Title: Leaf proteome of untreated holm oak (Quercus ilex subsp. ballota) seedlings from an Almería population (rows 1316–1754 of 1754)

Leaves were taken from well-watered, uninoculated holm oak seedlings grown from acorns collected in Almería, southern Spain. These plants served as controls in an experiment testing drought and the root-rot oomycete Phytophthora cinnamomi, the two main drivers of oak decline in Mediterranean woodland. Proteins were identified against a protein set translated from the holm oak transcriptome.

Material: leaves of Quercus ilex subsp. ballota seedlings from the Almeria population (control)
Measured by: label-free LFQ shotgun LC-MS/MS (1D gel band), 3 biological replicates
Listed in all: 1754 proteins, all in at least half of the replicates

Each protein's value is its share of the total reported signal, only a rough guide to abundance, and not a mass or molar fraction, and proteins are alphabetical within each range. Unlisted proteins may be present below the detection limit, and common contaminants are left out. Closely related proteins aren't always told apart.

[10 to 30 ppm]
qilexprot_10108CYC12Cytochrome qilexprot_10108
qilexprot_10157RPL11A60S qilexprot_10157
qilexprot_10367SHH2Protein qilexprot_10367
qilexprot_10389D2HGDHD-2-hydroxyglutarat qilexprot_10389
qilexprot_10555IMPA2Importin qilexprot_10555
qilexprot_10628sugt1Protein qilexprot_10628
qilexprot_10646glysoja_01309433 qilexprot_10646
qilexprot_10746pi041AHM1(AT qilexprot_10746
qilexprot_10942Os11g0460900Os11g0460900 qilexprot_10942
qilexprot_11044PTGES2Prostaglandin qilexprot_11044
qilexprot_1112rggaHyaluronan/mRNA-bindin qilexprot_1112
qilexprot_12446At4g22530Putative qilexprot_12446
qilexprot_13055tsfElongation qilexprot_13055
qilexprot_13060At2g35450Catalytic/ qilexprot_13060
qilexprot_13186eh2Epoxide qilexprot_13186
qilexprot_13719gapdhGlyceraldehyde qilexprot_13719
qilexprot_13887T5J17.30Putative qilexprot_13887
qilexprot_14041tyrSTyrosine--tRNA qilexprot_14041
qilexprot_1434LIP5Protein qilexprot_1434
qilexprot_14878At4g26220Probable qilexprot_14878
qilexprot_1508ABA2Short qilexprot_1508
qilexprot_1526PUR1Amidophosphoribosyltra qilexprot_1526
qilexprot_15344CPLD2Protein qilexprot_15344
qilexprot_15352cshADEAD-box qilexprot_15352
qilexprot_15402Molecular qilexprot_15402
qilexprot_15726lysRSLysyl-tRNA qilexprot_15726
qilexprot_15769ipK3Inositol-tetrakisphos qilexprot_15769
qilexprot_15855Bel1BEL1GO:0006355 qilexprot_15855
qilexprot_15990dee165Putative qilexprot_15990
qilexprot_16011fal1ATP-dependent qilexprot_16011
qilexprot_16067APGGDSL qilexprot_16067
qilexprot_16148THBOTetrahydroberberine qilexprot_16148
qilexprot_16339groL60 qilexprot_16339
qilexprot_16352PUX10Plant qilexprot_16352
qilexprot_16383qorFlavoprotein qilexprot_16383
qilexprot_16507naxdATP-dependent qilexprot_16507
qilexprot_16658ROF1Peptidyl-prolyl qilexprot_16658
qilexprot_16675rpl2250S qilexprot_16675
qilexprot_16776SSL3Protein qilexprot_16776
qilexprot_17009copdCoatomer qilexprot_17009
qilexprot_1745SEC31AProtein qilexprot_1745
qilexprot_18001CYP22Peptidyl-prolyl qilexprot_18001
qilexprot_18317UGT95B1Glycosyltransferas qilexprot_18317
qilexprot_18365orp1Tryptophan qilexprot_18365
qilexprot_18443ureGUrease qilexprot_18443
qilexprot_18762ELCProtein qilexprot_18762
qilexprot_1937DKGAAldo/keto qilexprot_1937
qilexprot_19436OVA5Lysine--tRNA qilexprot_19436
qilexprot_19464UBP1BOligouridylate-bindi qilexprot_19464
qilexprot_19558drp3Dynamin-related qilexprot_19558
qilexprot_19628ATJ10Chaperone qilexprot_19628
qilexprot_19667PFK2ATP-dependent qilexprot_19667
qilexprot_19732NUDT14Nudix qilexprot_19732
qilexprot_19811groL60 qilexprot_19811
qilexprot_19879ESP1Putative qilexprot_19879
qilexprot_20468cct4T-complex qilexprot_20468
qilexprot_20535BnaC03g45400DBnaC03g45400 qilexprot_20535
qilexprot_20668IPIIsopentenyl qilexprot_20668
qilexprot_20914PPTIPeptidyl-prolyl qilexprot_20914
qilexprot_20988ATHPThioredoxin qilexprot_20988
qilexprot_2213rpl760S qilexprot_2213
qilexprot_222104CL4-coumarate:coenzyme qilexprot_22210
qilexprot_22405At4g02530Thylakoid qilexprot_22405
qilexprot_23482fcaPutative qilexprot_23482
qilexprot_23520pp2CProtein qilexprot_23520
qilexprot_23722frk1Fructokinase2.7.1.4 qilexprot_23722
qilexprot_24068NAD9NADH qilexprot_24068
qilexprot_25728ACSF3ACSF3 qilexprot_25728
qilexprot_25807DAGPlastid qilexprot_25807
qilexprot_25951rcaRubisco qilexprot_25951
qilexprot_25977BnaA05g17170DBnaA05g17170 qilexprot_25977
qilexprot_25980PPOX2Pyridoxine/pyridoxam qilexprot_25980
qilexprot_26164SKIPSNW/SKI-interacting qilexprot_26164
qilexprot_26246ISPF2-C-methyl-D-erythrit qilexprot_26246
qilexprot_26321RZ1BGlycine-rich qilexprot_26321
qilexprot_26384Psb4Proteasome qilexprot_26384
qilexprot_26678GLDHL-galactono-1 qilexprot_26678
qilexprot_26679prx5Peroxidase1.11.1.7GO: qilexprot_26679
qilexprot_26698BnaA03g06720DZinc qilexprot_26698
qilexprot_26708aarACitrate qilexprot_26708
qilexprot_26928glsFGlutamate qilexprot_26928
qilexprot_26978KDSA12-dehydro-3-deoxypho qilexprot_26978
qilexprot_27509UBQ1Heat qilexprot_27509
qilexprot_27832At1g78915Tetratricopeptid qilexprot_27832
qilexprot_28703COP3Copine qilexprot_28703
qilexprot_2914OVA3Glutamate--tRNA qilexprot_2914
qilexprot_29197atp5ATP qilexprot_29197
qilexprot_29242QPTNicotinate-nucleotide qilexprot_29242
qilexprot_29480PTAC17Cobalamin qilexprot_29480
qilexprot_29722PMMPhosphomannomutase5.4. qilexprot_29722
qilexprot_29984yfkJLow qilexprot_29984
qilexprot_30185CCD1Carotenoid qilexprot_30185
qilexprot_30191fdx5Photosynthetic qilexprot_30191
qilexprot_3044RBD1Rubredoxin-like qilexprot_3044
qilexprot_30769IAR3IAA-amino qilexprot_30769
qilexprot_31815trxThioredoxin5.3.4.1 qilexprot_31815
qilexprot_3182CLPE3 qilexprot_3182
qilexprot_320UBC27Ubiquitin-conjugating qilexprot_320
qilexprot_32144pdsPhytoene qilexprot_32144
qilexprot_32421At4g39690AT4g39690/T19P19 qilexprot_32421
qilexprot_32774MUM4Putative qilexprot_32774
qilexprot_33069adh1Cinnamyl qilexprot_33069
qilexprot_33286At5g62840Phosphoglycerate qilexprot_33286
qilexprot_33376hddc2Hydrolase-HD qilexprot_33376
qilexprot_3345HSP90Endoplasmin qilexprot_3345
qilexprot_33587pr10Major qilexprot_33587
qilexprot_33881DaCCT4Chaperonin qilexprot_33881
qilexprot_34006clpPATP-dependent qilexprot_34006
qilexprot_34038DAPB1Probable qilexprot_34038
qilexprot_34332F383_13371Carboxypeptidas qilexprot_34332
qilexprot_34694PVA42Vesicle-associated qilexprot_34694
qilexprot_34738USPUniversal qilexprot_34738
qilexprot_35143At2g47850Zinc qilexprot_35143
qilexprot_35240eh1Epoxide qilexprot_35240
qilexprot_35300NUP58Nuclear qilexprot_35300
qilexprot_35317chit5Glycosyl qilexprot_35317
qilexprot_35611hsp40DNAJ qilexprot_35611
qilexprot_36062SRG1Protein qilexprot_36062
qilexprot_36078DCI1Delta(3 qilexprot_36078
qilexprot_36090SODASuperoxide qilexprot_36090
qilexprot_36448RIN1RuvB-like qilexprot_36448
qilexprot_3664trpBTryptophan qilexprot_3664
qilexprot_3732SNX1Sorting qilexprot_3732
qilexprot_3742PIRL4Plant qilexprot_3742
qilexprot_37605csdCysteine qilexprot_37605
qilexprot_3829PEPRNA-binding qilexprot_3829
qilexprot_38322acheAcetylcholinesterase3 qilexprot_38322
qilexprot_38541RNPHnRNPGO:2000070 qilexprot_38541
qilexprot_38557At5g64460Phosphoglycerate qilexprot_38557
qilexprot_38617ECT2Evolutionarily qilexprot_38617
qilexprot_3885At3g13460Putative qilexprot_3885
qilexprot_38968RPL21A60S qilexprot_38968
qilexprot_39301yitDPhosphosulfolactate qilexprot_39301
qilexprot_39622ycf39Uncharacterized qilexprot_39622
qilexprot_39721pmmPhosphomannomutase5.4. qilexprot_39721
qilexprot_40165QOD1Quinone-oxidoreductas qilexprot_40165
qilexprot_41924RBG4Glycine-rich qilexprot_41924
qilexprot_42315PDIPutative qilexprot_42315
qilexprot_42786ecs2Gamma-glutamylcystein qilexprot_42786
qilexprot_43354adkAdenylate qilexprot_43354
qilexprot_43395adkAdenylate qilexprot_43395
qilexprot_43471tyrSTyrosine--tRNA qilexprot_43471
qilexprot_43607UBQ1Heat qilexprot_43607
qilexprot_43650TIC32Short-chain qilexprot_43650
qilexprot_43721HLIPOne-helix qilexprot_43721
qilexprot_43723HCF164Thioredoxin-like qilexprot_43723
qilexprot_43858At3g12050Activator qilexprot_43858
qilexprot_44048cox5bCytochrome qilexprot_44048
qilexprot_44663At4g28440Uncharacterized qilexprot_44663
qilexprot_44684ST13Hsc70-interacting qilexprot_44684
qilexprot_44944CXE5CXE qilexprot_44944
qilexprot_45017Os01g0237100Os01g0237100 qilexprot_45017
qilexprot_4507fkbp4Peptidyl-prolyl qilexprot_4507
qilexprot_45472ilvHAcetolactate qilexprot_45472
qilexprot_45582RPL650S qilexprot_45582
qilexprot_45591MED8Mediator qilexprot_45591
qilexprot_45592NRPB9ADNA-directed qilexprot_45592
qilexprot_45676ansAnthocyanidin qilexprot_45676
qilexprot_45772tatdn1Putative qilexprot_45772
qilexprot_45940FTRCFerredoxin-thioredoxi qilexprot_45940
qilexprot_45961PRFAPeptide qilexprot_45961
qilexprot_46226Sb03g035300Putative qilexprot_46226
qilexprot_46273At1g04190Carboxylate qilexprot_46273
qilexprot_46482PUR2Phosphoribosylamine-- qilexprot_46482
qilexprot_46545VIP3WD qilexprot_46545
qilexprot_46558rps1540S qilexprot_46558
qilexprot_48029ERD7AT3g51250/F24M12_290G qilexprot_48029
qilexprot_48340RPL960S qilexprot_48340
qilexprot_48533LARP1CLa-related qilexprot_48533
qilexprot_48888ndhKNAD(P)H-quinone qilexprot_48888
qilexprot_48913pco141871Ankyrin-1GO:0004 qilexprot_48913
qilexprot_49035Sb06g030240Putative qilexprot_49035
qilexprot_49246SERPINA1Alpha-1-antitryps qilexprot_49246
qilexprot_49377RPS13A40S qilexprot_49377
qilexprot_49623IAP75Protein qilexprot_49623
qilexprot_49771calrCalreticulinGO:000012 qilexprot_49771
qilexprot_49946At3g10350Putative qilexprot_49946
qilexprot_50212thiAHydroxymethylpyrimidi qilexprot_50212
qilexprot_50277ERD7AT3g51250/F24M12_290G qilexprot_50277
qilexprot_50290LGALDHL-galactose qilexprot_50290
qilexprot_50409tim17Mitochondrial qilexprot_50409
qilexprot_50410GC1Epimerase qilexprot_50410
qilexprot_51307fkbp4Peptidyl-prolyl qilexprot_51307
qilexprot_51654ptbPolypyrimidine qilexprot_51654
qilexprot_51735Os06g0597900Os06g0597900 qilexprot_51735
qilexprot_51757PIA1Protein qilexprot_51757
qilexprot_52276DHNAT11 qilexprot_52276
qilexprot_52493alyTHO qilexprot_52493
qilexprot_52589SCPL41Carboxypeptidase3.4 qilexprot_52589
qilexprot_52675CCT3T-complex qilexprot_52675
qilexprot_52953Sb05g021420Putative qilexprot_52953
qilexprot_53414sadAShort-chain qilexprot_53414
qilexprot_54159cadCinnamyl qilexprot_54159
qilexprot_54433amppAMPP3.4.11.9 qilexprot_54433
qilexprot_55692tgolTransglutaminase2.3.2 qilexprot_55692
qilexprot_55703Os05g0277500Germin-like qilexprot_55703
qilexprot_55829cct2T-complex qilexprot_55829
qilexprot_55860impdh1aInosine-5'-monopho qilexprot_55860
qilexprot_55872CDR1Aspartic qilexprot_55872
qilexprot_55890AILP1Aluminum qilexprot_55890
qilexprot_56118RPL660S qilexprot_56118
qilexprot_56133atad-3ATPase qilexprot_56133
qilexprot_58302At1g08370mRNA-decapping qilexprot_58302
qilexprot_58996Os01g0237100Phosphoglycer qilexprot_58996
qilexprot_59966glysoja_025196Rhodanese/c qilexprot_59966
qilexprot_61321cs1Cysteine qilexprot_61321
qilexprot_61387ecs2Glutamate--cysteine qilexprot_61387
qilexprot_62144BnaC07g10280DBnaC07g10280 qilexprot_62144
qilexprot_621742A6Desacetoxyvindoline qilexprot_62174
qilexprot_62406p69RF1-aminocyclopropane- qilexprot_62406
qilexprot_6250MEE4NADH qilexprot_6250
qilexprot_62613ASH1CXE qilexprot_62613
qilexprot_62670PGSC0003DMG400020198Trans qilexprot_62670
qilexprot_64586KAS3B3-oxoacyl-[acyl-carr qilexprot_64586
qilexprot_64637PGSC0003DMG400018590Putat qilexprot_64637
qilexprot_65160hspBHeat qilexprot_65160
qilexprot_65280At5g18550Zinc qilexprot_65280
qilexprot_65298TIC55Protein qilexprot_65298
qilexprot_65546At4g39860N-lysine qilexprot_65546
qilexprot_65751At2g45060At2g45060/T14P1. qilexprot_65751
qilexprot_65898idhIsocitrate qilexprot_65898
qilexprot_65971mri1M1Pi5.3.1.23GO:000908 qilexprot_65971
qilexprot_66075b9-cis-epoxycarotenoid qilexprot_66075
qilexprot_66632SAN1ASenescence-associate qilexprot_66632
qilexprot_6695PYL9Abscisic qilexprot_6695
qilexprot_6728FLXL1Protein qilexprot_6728
qilexprot_67399BnaA02g37010DBnaA02g37010 qilexprot_67399
qilexprot_67408cuAOAmine qilexprot_67408
qilexprot_67914UVR8Ultraviolet-B qilexprot_67914
qilexprot_67934trINAD(P)-binding qilexprot_67934
qilexprot_67990clpPATP-dependent qilexprot_67990
qilexprot_67992UCH3Ubiquitin qilexprot_67992
qilexprot_68231At3g01520Universal qilexprot_68231
qilexprot_68398rpl960S qilexprot_68398
qilexprot_6843Predicted qilexprot_6843
qilexprot_691LCAT1Lecithin-cholesterol qilexprot_691
qilexprot_69239cht1Chitinase qilexprot_69239
qilexprot_69471ogd1E1 qilexprot_69471
qilexprot_69492PGSC0003DMG400011836Glyco qilexprot_69492
qilexprot_69789At5g48370At5g483703.1.2.- qilexprot_69789
qilexprot_69828ftsh4FtsH-like qilexprot_69828
qilexprot_70088pgl6-phosphogluconolacton qilexprot_70088
qilexprot_7014At3g04780PITH qilexprot_7014
qilexprot_70181adfActin-depolymerizing qilexprot_70181
qilexprot_70189ZFP130Transcription qilexprot_70189
qilexprot_7029pr10Major qilexprot_7029
qilexprot_70861olpThaumatin-like qilexprot_70861
qilexprot_7150EDA2Probable qilexprot_7150
qilexprot_72066ACR11DS12 qilexprot_72066
qilexprot_72156sadAShort qilexprot_72156
qilexprot_72341Sb05g006650Putative qilexprot_72341
qilexprot_72354argJArginine qilexprot_72354
qilexprot_72477Pss11S qilexprot_72477
qilexprot_72577UGE1Bifunctional qilexprot_72577
qilexprot_73055agdCAlpha-glucosidase3.2. qilexprot_73055
qilexprot_73121pabAAnthranilate qilexprot_73121
qilexprot_73845DCP5Protein qilexprot_73845
qilexprot_73911GATAGlutamyl-tRNA(Gln) qilexprot_73911
qilexprot_73912ASHydroquinone qilexprot_73912
qilexprot_7391CARACarbamoyl-phosphate qilexprot_7391
qilexprot_74111PSALPhotosystem qilexprot_74111
qilexprot_74259RH3DEAD-box qilexprot_74259
qilexprot_7429MPC4Mitochondrial qilexprot_7429
qilexprot_7434At1g65230Putative qilexprot_7434
qilexprot_74372hibch3-hydroxyisobutyryl- qilexprot_74372
qilexprot_74385TIM22BMitochondrial qilexprot_74385
qilexprot_74605acoAPyruvate qilexprot_74605
qilexprot_74634CP3333 qilexprot_74634
qilexprot_74802PAT1Anthranilate qilexprot_74802
qilexprot_7492nbp1Polyadenylate-binding qilexprot_7492
qilexprot_74971NIFU1NifU-like qilexprot_74971
qilexprot_7603At2g30880Pleckstriny qilexprot_7603
qilexprot_76181hsp17Low qilexprot_76181
qilexprot_7620pp2CProtein qilexprot_7620
qilexprot_77246accDAcetyl-coenzyme qilexprot_77246
qilexprot_77377MENB1 qilexprot_77377
qilexprot_77548Sb01g045220Putative qilexprot_77548
qilexprot_77840PFKFB46-phosphofructo-2-k qilexprot_77840
qilexprot_78599At1g26090Uncharacterized qilexprot_78599
qilexprot_78684PTGES2Prostaglandin qilexprot_78684
qilexprot_78918hplFatty qilexprot_78918
qilexprot_79338Os04g0593400OSJNBa0009P12 qilexprot_79338
qilexprot_79353orf228BnaC03g24580D qilexprot_79353
qilexprot_79554acr1NADPH-protochlorophyl qilexprot_79554
qilexprot_8821comtCaffeic qilexprot_8821
qilexprot_896PGSC0003DMG4010223143R-hydr qilexprot_896
qilexprot_9244TRPTurgor-responsive-like qilexprot_9244
qilexprot_964Sb10g028950Putative qilexprot_964
qilexprot_966aatAminotransferase qilexprot_966
qilexprot_9697TIC110Protein qilexprot_9697

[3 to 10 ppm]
qilexprot_10293lon2Lon qilexprot_10293
qilexprot_10295RPS27B40S qilexprot_10295
qilexprot_10382SRC1Protein qilexprot_10382
qilexprot_10391rf2cCytosolic qilexprot_10391
qilexprot_10508TKT2Probable qilexprot_10508
qilexprot_10613PTI1Pto-interacting qilexprot_10613
qilexprot_10795ansAnthocyanidin qilexprot_10795
qilexprot_11068itpaITPase3.6.1.19GO:0009 qilexprot_11068
qilexprot_11249PSPPhosphoserine qilexprot_11249
qilexprot_11642SAMS2S-adenosylmethionine qilexprot_11642
qilexprot_13166TAF15BRNA-binding qilexprot_13166
qilexprot_13197At2g45640Histone qilexprot_13197
qilexprot_13301PGSC0003DMG400014548DNA qilexprot_13301
qilexprot_1346SCPL46Serine qilexprot_1346
qilexprot_13479VTC4Inositol-phosphate qilexprot_13479
qilexprot_13677grpEGrpE qilexprot_13677
qilexprot_13971YTP13YTH qilexprot_13971
qilexprot_14478RER4DUF3411 qilexprot_14478
qilexprot_14911At2g17340Uncharacterized qilexprot_14911
qilexprot_16137At5g5795026S qilexprot_16137
qilexprot_16553ECT2CIPK1 qilexprot_16553
qilexprot_1682Sb09g024670Putative qilexprot_1682
qilexprot_17121CCT5T-complex qilexprot_17121
qilexprot_17480PER47Peroxidase qilexprot_17480
qilexprot_18249F5J6Phosphoglycerate qilexprot_18249
qilexprot_19316SBE3Starch qilexprot_19316
qilexprot_19431glysoja_046523Regulation qilexprot_19431
qilexprot_20028FKBP70 qilexprot_20028
qilexprot_21080PDIPutative qilexprot_21080
qilexprot_21456SKD1Vacuolar qilexprot_21456
qilexprot_21717metKS-adenosylmethionine qilexprot_21717
qilexprot_22474sugp1SURP qilexprot_22474
qilexprot_23022ANN1Annexin qilexprot_23022
qilexprot_23227metE5-methyltetrahydropte qilexprot_23227
qilexprot_24006OTU6BOtu qilexprot_24006
qilexprot_25325UBP1BOligouridylate-bindi qilexprot_25325
qilexprot_25827AKC1ABC1/COQ8 qilexprot_25827
qilexprot_2589EXLB1Expansin-like qilexprot_2589
qilexprot_26529dvr1Divinyl qilexprot_26529
qilexprot_28171hemHPhosphoribosylaminoim qilexprot_28171
qilexprot_28683NLP3Nitrilase/cyanide qilexprot_28683
qilexprot_28857ppc2Phosphoenolpyruvate qilexprot_28857
qilexprot_29380ouBPNuclear qilexprot_29380
qilexprot_30824CYSD1Bifunctional qilexprot_30824
qilexprot_31993TF1TF1GO:0006366 qilexprot_31993
qilexprot_32355MAP1BMethionine qilexprot_32355
qilexprot_3259dpe14-alpha-glucanotransfe qilexprot_3259
qilexprot_32693TCM_030069Eukaryotic qilexprot_32693
qilexprot_33427DJ1APutative qilexprot_33427
qilexprot_33530At2g45640Histone qilexprot_33530
qilexprot_35272si606045f03DUF1680 qilexprot_35272
qilexprot_35725rplO50S qilexprot_35725
qilexprot_35957ECT5BnaA01g30090D qilexprot_35957
qilexprot_36446OSB2Protein qilexprot_36446
qilexprot_36608At2g15220At2g15220/F15A23 qilexprot_36608
qilexprot_3753tsfElongation qilexprot_3753
qilexprot_37774met9Methylenetetrahydrofo qilexprot_37774
qilexprot_39190aldAAldehyde qilexprot_39190
qilexprot_39204Sb06g015405Putative qilexprot_39204
qilexprot_39454sum2G2/M qilexprot_39454
qilexprot_39817MUM4Putative qilexprot_39817
qilexprot_4133Sb02g031450Putative qilexprot_4133
qilexprot_41370tlpThaumatin-like qilexprot_41370
qilexprot_4228BnaC07g50480DHydroxyprolin qilexprot_4228
qilexprot_42663trx2Thioredoxin-like qilexprot_42663
qilexprot_45112dg8iGlycosyltransferase2. qilexprot_45112
qilexprot_45710eIF4EEukaryotic qilexprot_45710
qilexprot_45749BAG4BAG qilexprot_45749
qilexprot_46023loxLipoxygenase1.13.11.12 qilexprot_46023
qilexprot_4758BnaA06g32930DPlant qilexprot_4758
qilexprot_4759At2g03640Nuclear qilexprot_4759
qilexprot_48469rpoADNA-directed qilexprot_48469
qilexprot_48598PDC1Pyruvate qilexprot_48598
qilexprot_48600IDD4Protein qilexprot_48600
qilexprot_49180NPL41NPL4-like qilexprot_49180
qilexprot_49274cl4-coumarate-CoA qilexprot_4927
qilexprot_49844MIND1Putative qilexprot_49844
qilexprot_50855At2g29590At2g29590GO:0005 qilexprot_50855
qilexprot_5130cdcDTransitional qilexprot_5130
qilexprot_51657Psmd426S qilexprot_51657
qilexprot_52464BnaA07g38740DBnaA07g38740 qilexprot_52464
qilexprot_52519mipAAquaporinGO:0009651 qilexprot_52519
qilexprot_53146TCM_036009Cobalt qilexprot_53146
qilexprot_53524MAP1CMethionine qilexprot_53524
qilexprot_54034CLPP2ATP-dependent qilexprot_54034
qilexprot_54806At3g26990At3g26990Coiled qilexprot_54806
qilexprot_55636PHYPADRAFT_144824Predicte qilexprot_55636
qilexprot_55764PDIA1Protein qilexprot_55764
qilexprot_56868pyrOrotidine qilexprot_56868
qilexprot_5794NIC1Isochorismatase qilexprot_5794
qilexprot_58395MTR_6g004930DNA-binding qilexprot_58395
qilexprot_58839trh2Thioredoxin1.8.4.10GO qilexprot_58839
qilexprot_58949rplO50S qilexprot_58949
qilexprot_59083pco081433(10)Calcium-bind qilexprot_59083
qilexprot_59119At2g40960Expressed qilexprot_59119
qilexprot_59806gdshGDSL qilexprot_59806
qilexprot_6130SALRSalutaridine qilexprot_6130
qilexprot_61838ldhL-lactate qilexprot_61838
qilexprot_63025SUFEAtSUFEGO:0001731 qilexprot_63025
qilexprot_63245NFD2Protein qilexprot_63245
qilexprot_63755At4g10110At4g101002.4.1.- qilexprot_63755
qilexprot_64280TOC64Translocon qilexprot_64280
qilexprot_64568HMA9ALG2-interacting qilexprot_64568
qilexprot_64865DR04Regulator qilexprot_64865
qilexprot_66214hmg1DNA-binding qilexprot_66214
qilexprot_6697PP5Serine/threonine-protei qilexprot_6697
qilexprot_6707FTSHATP-dependent qilexprot_6707
qilexprot_67499TAF15BRNA-binding qilexprot_67499
qilexprot_67715PYL8Abscisic qilexprot_67715
qilexprot_68217RING1E3 qilexprot_68217
qilexprot_68256DAATD-amino-acid qilexprot_68256
qilexprot_68353CSN7COP9 qilexprot_68353
qilexprot_70663howKH qilexprot_70663
qilexprot_70881AGO4Eukaryotic qilexprot_70881
qilexprot_71009UFGTAnthocyanidin qilexprot_71009
qilexprot_71293pco068830(713)Putative qilexprot_71293
qilexprot_71752At5g13980Probable qilexprot_71752
qilexprot_72048Myg1Metal-dependent qilexprot_72048
qilexprot_72854dbe2Glycogen qilexprot_72854
qilexprot_74122eIF4Eukaryotic qilexprot_74122
qilexprot_74316YOD1Ubiquitin qilexprot_74316
qilexprot_74652BnaC06g08870DBnaC06g08870 qilexprot_74652
qilexprot_75044At4g28440Uncharacterized qilexprot_75044
qilexprot_75777MTO2Serine/threonine qilexprot_75777
qilexprot_7657calrCalreticulinGO:0000122 qilexprot_7657
qilexprot_76609CADProbable qilexprot_76609
qilexprot_77461RAR1Cysteine qilexprot_77461
qilexprot_77536cyp1PPIase5.2.1.8GO:00511 qilexprot_77536
qilexprot_77603RPT2A26S qilexprot_77603
qilexprot_77800BnaA03g00160DBnaA03g00160 qilexprot_77800
qilexprot_77933pdiProtein qilexprot_77933
qilexprot_78439iddiIsopentenyl-diphospha qilexprot_78439
qilexprot_7919RBP47BPolyadenylate-bindin qilexprot_7919
qilexprot_791RRP45BExosome qilexprot_791
qilexprot_8397NTF2Nuclear qilexprot_8397
qilexprot_8885dhrs2Dehydrogenase/reducta qilexprot_8885
qilexprot_9951At1g09760U2 qilexprot_9951

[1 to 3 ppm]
qilexprot_16546PHYPADRAFT_120007Predicte qilexprot_16546
qilexprot_21071GY1Glycinin qilexprot_21071
qilexprot_23963BnaC09g23770DBnaC09g23770 qilexprot_23963
qilexprot_25360At5g16810Protein qilexprot_25360
qilexprot_35266MSCP1S-adenosylmethionine qilexprot_35266
qilexprot_37185dxr1-deoxy-D-xylulose qilexprot_37185
qilexprot_51859PGSC0003DMG400025609RNA qilexprot_51859
qilexprot_55654olp2Osmotin-like qilexprot_55654
qilexprot_69619Cytochrome qilexprot_69619
qilexprot_76369RPL7B60S qilexprot_76369
qilexprot_77545NUDT23Nudix qilexprot_77545

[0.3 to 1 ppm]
qilexprot_44290pr10Major qilexprot_44290